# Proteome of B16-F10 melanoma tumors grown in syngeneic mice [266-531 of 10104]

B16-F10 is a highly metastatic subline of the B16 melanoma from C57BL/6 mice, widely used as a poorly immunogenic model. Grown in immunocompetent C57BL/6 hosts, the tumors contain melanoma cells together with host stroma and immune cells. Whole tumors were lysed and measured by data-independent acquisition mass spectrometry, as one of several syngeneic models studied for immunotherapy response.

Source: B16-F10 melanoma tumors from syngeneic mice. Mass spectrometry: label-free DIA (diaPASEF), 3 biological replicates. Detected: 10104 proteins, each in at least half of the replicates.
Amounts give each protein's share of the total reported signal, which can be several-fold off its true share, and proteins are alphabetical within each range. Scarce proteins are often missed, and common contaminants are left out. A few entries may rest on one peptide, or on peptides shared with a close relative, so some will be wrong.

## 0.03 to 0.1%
Acaa1b (3-ketoacyl-CoA thiolase B, peroxisomal); Acads (Short-chain specific acyl-CoA dehydrogenase, mitochondrial); Acsl3 (Fatty acid CoA ligase Acsl3); Actn4 (Alpha-actinin-4); Actr3 (Actin-related protein 3); Ak2 (Adenylate kinase 2, mitochondrial); Aldh18a1 (Delta-1-pyrroline-5-carboxylate synthase); Anp32a (Acidic leucine-rich nuclear phosphoprotein 32 family member A); Anp32b (Acidic leucine-rich nuclear phosphoprotein 32 family member B); Anxa1 (Annexin A1); Anxa4 (Annexin A4); Anxa6 (Annexin A6); Arpc4 (Actin-related protein 2/3 complex subunit 4).
Asah1 (Acid ceramidase); Atp5f1e (ATP synthase F(1) complex subunit epsilon, mitochondrial); Atp5mj (ATP synthase F(0) complex subunit j, mitochondrial); Atp5pf (ATP synthase peripheral stalk subunit F6, mitochondrial); Atp6v1a (V-type proton ATPase catalytic subunit A); Atp6v1b2 (V-type proton ATPase subunit B, brain isoform); Atp6v1e1 (V-type proton ATPase subunit E 1); Atp6v1g1 (V-type proton ATPase subunit G 1); Atp6v1g2 (V-type proton ATPase subunit G 2); Bcap31 (B-cell receptor-associated protein 31); C1qbp (Complement component 1 Q subcomponent-binding protein, mitochondrial); Ca2 (Carbonic anhydrase 2); Cat (Catalase).
Cct2 (T-complex protein 1 subunit beta); Cct4 (T-complex protein 1 subunit delta); Cct6a (T-complex protein 1 subunit zeta); Cct7 (T-complex protein 1 subunit eta); Cd44 (CD44 antigen); Cep104 (Centrosomal protein of 104 kDa); Ckb (Creatine kinase B-type); Clta (Clathrin light chain A); Col4a3 (Collagen alpha-3(IV) chain); Copa (Coatomer subunit alpha); Cox7c (Cytochrome c oxidase subunit 7C, mitochondrial); Ctsb (Cathepsin B); Cyp51a1 (Lanosterol 14-alpha demethylase).
Dars1 (Aspartate--tRNA ligase, cytoplasmic); Ddx21 (Nucleolar RNA helicase 2); Ddx39b (Spliceosome RNA helicase Ddx39b); Ddx3x (ATP-dependent RNA helicase DDX3X); Ddx5 (Probable ATP-dependent RNA helicase DDX5); Dhcr7 (7-dehydrocholesterol reductase); Dhx15 (ATP-dependent RNA helicase DHX15); Dld (Dihydrolipoyl dehydrogenase, mitochondrial); Dnaja2 (DnaJ homolog subfamily A member 2); Dnajb11 (DnaJ homolog subfamily B member 11); Echs1 (Enoyl-CoA hydratase, mitochondrial); Eef1b (Elongation factor 1-beta); Eef1g (Elongation factor 1-gamma).
Eif5a (Eukaryotic translation initiation factor 5A-1); Eng (Endoglin); Ephx1 (Epoxide hydrolase 1); Erh (Enhancer of rudimentary homolog); Erlin2 (Erlin-2); Ero1a (ERO1-like protein alpha); Erp29 (Endoplasmic reticulum resident protein 29); Etfa (Electron transfer flavoprotein subunit alpha, mitochondrial); Ewsr1 (RNA-binding protein EWS); Fam162a (Protein FAM162A); Fasn (Fatty acid synthase); Fga (Fibrinogen alpha chain); Fgb (Fibrinogen beta chain).
Fh (Fumarate hydratase, mitochondrial); Fkbp4 (Peptidyl-prolyl cis-trans isomerase FKBP4); Fkbp9 (Peptidyl-prolyl cis-trans isomerase FKBP9); Flna (Filamin-A); Fn1 (Fibronectin); Ftl1 (Ferritin light chain 1); Gde1 (Glycerophosphodiester phosphodiesterase 1); Get3 (ATPase GET3); Gnas (Guanine nucleotide-binding protein G(s) subunit alpha isoforms short); Gnb2 (Guanine nucleotide-binding protein G(I)/G(S)/G(T) subunit beta-2); Gng12 (Guanine nucleotide-binding protein G(I)/G(S)/G(O) subunit gamma-12); Gpx1 (Glutathione peroxidase 1); Gsn (Gelsolin).
Gtf3c4 (General transcription factor 3C polypeptide 4); H1-4 (Histone H1.4); Hadha (Trifunctional enzyme subunit alpha, mitochondrial); Hint1 (Adenosine 5'-monophosphoramidase HINT1); Hk1 (Hexokinase-1); Hnrnpa0 (Heterogeneous nuclear ribonucleoprotein A0); Hnrnpd (Heterogeneous nuclear ribonucleoprotein D0); Hnrnpdl (Heterogeneous nuclear ribonucleoprotein D-like); Hnrnpf (Heterogeneous nuclear ribonucleoprotein F); Hsd17b11 (Estradiol 17-beta-dehydrogenase 11); Hsd17b4 (Peroxisomal multifunctional enzyme type 2); Hspa4 (Heat shock 70 kDa protein 4); Ilf2 (Interleukin enhancer-binding factor 2).
Khsrp (Far upstream element-binding protein 2); Kit (Mast/stem cell growth factor receptor Kit); Kpnb1 (Importin subunit beta-1); Krtcap2 (Dolichyl-diphosphooligosaccharide--protein glycosyltransferase subunit KCP2); Lamp1 (Lysosome-associated membrane glycoprotein 1); Lbr (Delta(14)-sterol reductase LBR); Ldhb (L-lactate dehydrogenase B chain); Lonp1 (Lon protease homolog, mitochondrial); Lrpprc (Leucine-rich PPR motif-containing protein, mitochondrial); Manf (Mesencephalic astrocyte-derived neurotrophic factor); Maoa (Amine oxidase [flavin-containing] A); Matr3 (Matrin-3); Mcam (Cell surface glycoprotein MUC18).
Mdh1 (Malate dehydrogenase, cytoplasmic); Mlec (Malectin); Mmaa (Methylmalonic aciduria type A homolog, mitochondrial); Mreg (Melanoregulin); Mrpl12 (Large ribosomal subunit protein bL12m); mt-Nd3 (NADH-ubiquinone oxidoreductase chain 3); Mtx1 (Metaxin-1); Myadm (Myeloid-associated differentiation marker); Mybbp1a (Myb-binding protein 1A); Myh10 (Myosin-10); Myh11 (Myosin-11); Myl12b (Myosin regulatory light chain 12B); Naca (Nascent polypeptide-associated complex subunit alpha, muscle-specific form).
Nap1l1 (Nucleosome assembly protein 1-like 1); Nceh1 (Neutral cholesterol ester hydrolase 1); Ncstn (Nicastrin); Ndufa10 (NADH dehydrogenase [ubiquinone] 1 alpha subcomplex subunit 10, mitochondrial); Ndufa2 (NADH dehydrogenase [ubiquinone] 1 alpha subcomplex subunit 2); Ndufa4 (Cytochrome c oxidase subunit NDUFA4); Ndufa8 (NADH dehydrogenase [ubiquinone] 1 alpha subcomplex subunit 8); Ndufa9 (NADH dehydrogenase [ubiquinone] 1 alpha subcomplex subunit 9, mitochondrial); Ndufb10 (NADH dehydrogenase [ubiquinone] 1 beta subcomplex subunit 10); Ndufb2 (NADH dehydrogenase [ubiquinone] 1 beta subcomplex subunit 2, mitochondrial); Ndufb5 (NADH dehydrogenase [ubiquinone] 1 beta subcomplex subunit 5, mitochondrial); Ndufc2 (NADH dehydrogenase [ubiquinone] 1 subunit C2); Ndufs8 (NADH dehydrogenase [ubiquinone] iron-sulfur protein 8, mitochondrial).
Ndufv1 (NADH dehydrogenase [ubiquinone] flavoprotein 1, mitochondrial); Nemf (Ribosome quality control complex subunit NEMF); Nme1 (Nucleoside diphosphate kinase A); Nnt (NAD(P) transhydrogenase, mitochondrial); Nomo1 (BOS complex subunit NOMO1); Nop56 (Nucleolar protein 56); Nsdhl (Sterol-4-alpha-carboxylate 3-dehydrogenase, decarboxylating); Nucb1 (Nucleobindin-1); Nup85 (Nuclear pore complex protein Nup85); Ogdh (2-oxoglutarate dehydrogenase complex component E1); Ostc (Oligosaccharyltransferase complex subunit OSTC); Pa2g4 (Proliferation-associated protein 2G4); Pdha2 (Pyruvate dehydrogenase E1 component subunit alpha, testis-specific form, mitochondrial).
Pebp1 (Phosphatidylethanolamine-binding protein 1); Pfkl (ATP-dependent 6-phosphofructokinase, liver type); Pgrmc1 (Membrane-associated progesterone receptor component 1); Pgrmc2 (Membrane-associated progesterone receptor component 2); Phgdh (D-3-phosphoglycerate dehydrogenase); Plg (Plasminogen); Por (NADPH--cytochrome P450 reductase); Ppp1cc (Serine/threonine-protein phosphatase PP1-gamma catalytic subunit); Prdx3 (Thioredoxin-dependent peroxide reductase, mitochondrial); Prkcsh (Glucosidase 2 subunit beta); Prpf8 (Pre-mRNA-processing-splicing factor 8); Psmd8 (26S proteasome non-ATPase regulatory subunit 8); Ptdss2 (Phosphatidylserine synthase 2).
Ptges3 (Prostaglandin E synthase 3); Rab11b (Ras-related protein Rab-11B); Rab18 (Ras-related protein Rab-18); Rab27a (Ras-related protein Rab-27A); Rac1 (Ras-related C3 botulinum toxin substrate 1); Raly (RNA-binding protein Raly); Rbbp4 (Histone-binding protein RBBP4); Rbm3 (RNA-binding protein 3); Rbm8a (RNA-binding protein 8A); Rhoc (Rho-related GTP-binding protein RhoC); Rpl10a (Large ribosomal subunit protein uL1); Rpl12 (Large ribosomal subunit protein uL11); Rpl17 (Large ribosomal subunit protein uL22).
Rpl23 (Large ribosomal subunit protein uL14); Rpl23a (Large ribosomal subunit protein uL23); Rpl24 (Large ribosomal subunit protein eL24); Rpl26 (Large ribosomal subunit protein uL24); Rpl27 (Large ribosomal subunit protein eL27); Rpl3 (Large ribosomal subunit protein uL3); Rpl32 (Large ribosomal subunit protein eL32); Rpl34 (Large ribosomal subunit protein eL34); Rpl35a (Large ribosomal subunit protein eL33); Rpl36 (Large ribosomal subunit protein eL36); Rpl5 (Large ribosomal subunit protein uL18); Rplp1 (Large ribosomal subunit protein P1); Rps10 (Small ribosomal subunit protein eS10).
Rps11 (Small ribosomal subunit protein uS17); Rps15a (Small ribosomal subunit protein uS8); Rps19 (Small ribosomal subunit protein eS19); Rps20 (Small ribosomal subunit protein uS10); Rps23 (Small ribosomal subunit protein uS12); Rps26 (Small ribosomal subunit protein eS26); Rps27 (Small ribosomal subunit protein eS27); Rps28 (Small ribosomal subunit protein eS28); Rps7 (Small ribosomal subunit protein eS7); Rsl1d1 (Ribosomal L1 domain-containing protein 1); Ruvbl1 (RuvB-like 1); Ruvbl2 (RuvB-like 2); Sacm1l (Phosphatidylinositol-3-phosphatase SAC1).
Sar1b (Small COPII coat GTPase SAR1B); Sec22b (Vesicle-trafficking protein SEC22b); Sec61g (Protein transport protein Sec61 subunit gamma); Sec63 (Translocation protein SEC63 homolog); Serpina1b (Alpha-1-antitrypsin 1-2); Set (Protein SET); Sf3b1 (Splicing factor 3B subunit 1); Sf3b3 (Splicing factor 3B subunit 3); Sfpq (Splicing factor, proline- and glutamine-rich); Sgpl1 (Sphingosine-1-phosphate lyase 1); Shmt2 (Serine hydroxymethyltransferase, mitochondrial); Slc16a1 (Monocarboxylate transporter 1); Slc25a1 (Tricarboxylate transport protein, mitochondrial).
Slc25a11 (Mitochondrial 2-oxoglutarate/malate carrier protein); Slc2a1 (Solute carrier family 2, facilitated glucose transporter member 1); Snd1 (Staphylococcal nuclease domain-containing protein 1); Snrnp70 (U1 small nuclear ribonucleoprotein 70 kDa); Snrpb (Small nuclear ribonucleoprotein-associated protein B); Snrpd2 (Small nuclear ribonucleoprotein Sm D2); Snrpd3 (Small nuclear ribonucleoprotein Sm D3); Snrpe (Small nuclear ribonucleoprotein E); Snu13 (NHP2-like protein 1); Sort1 (Sortilin); Spata16 (Spermatogenesis-associated protein 16); Spcs2 (Signal peptidase complex subunit 2); Spcs3 (Signal peptidase complex subunit 3).
Sqstm1 (Sequestosome-1); Srpra (Signal recognition particle receptor subunit alpha); Srprb (Signal recognition particle receptor subunit beta); Srsf2 (Serine/arginine-rich splicing factor 2); Srsf4 (Serine/arginine-rich splicing factor 4); Ssb (Lupus La protein homolog); Stip1 (Stress-induced-phosphoprotein 1); Stoml2 (Stomatin-like protein 2, mitochondrial); Stx7 (Syntaxin-7); Suclg1 (Succinate--CoA ligase [ADP/GDP-forming] subunit alpha, mitochondrial); Suclg2 (Succinate--CoA ligase [GDP-forming] subunit beta, mitochondrial); Surf4 (Surfeit locus protein 4); Syncrip (Heterogeneous nuclear ribonucleoprotein Q).
Syngr1 (Synaptogyrin-1); Tbr1 (T-box brain protein 1); Tfrc (Transferrin receptor protein 1); Tgoln1 (Trans-Golgi network integral membrane protein 1); Thrap3 (Thyroid hormone receptor-associated protein 3); Tm9sf2 (Transmembrane 9 superfamily member 2); Tm9sf3 (Transmembrane 9 superfamily member 3); Tm9sf4 (Transmembrane 9 superfamily member 4); Tmem109 (Voltage-gated monoatomic cation channel TMEM109); Tmem33 (Transmembrane protein 33); Tmod1 (Tropomodulin-1); Tmpo (Lamina-associated polypeptide 2, isoforms beta/delta/epsilon/gamma); Tmx1 (Thioredoxin-related transmembrane protein 1).
Tomm70 (Mitochondrial import receptor subunit TOM70); Tpm1 (Tropomyosin alpha-1 chain); Trim28 (Transcription intermediary factor 1-beta); Trrap (Transformation/transcription domain-associated protein); Tuba3a (Tubulin alpha-3 chain); Tubb5 (Tubulin beta-5 chain); Tufm (Elongation factor Tu, mitochondrial); Txndc5 (Thioredoxin domain-containing protein 5); U2af2 (Splicing factor U2AF 65 kDa subunit); Ube2v1 (Ubiquitin-conjugating enzyme E2 variant 1); Ugp2 (UTP--glucose-1-phosphate uridylyltransferase); Uqcr10 (Cytochrome b-c1 complex subunit 9); Uqcrb (Cytochrome b-c1 complex subunit 7).
Uqcrh (Cytochrome b-c1 complex subunit 6, mitochondrial); Vamp8 (Vesicle-associated membrane protein 8); Vapa (Vesicle-associated membrane protein-associated protein A); Vma21 (Vacuolar ATPase assembly integral membrane protein Vma21); Wdr1 (WD repeat-containing protein 1); Ywhaq (14-3-3 protein theta).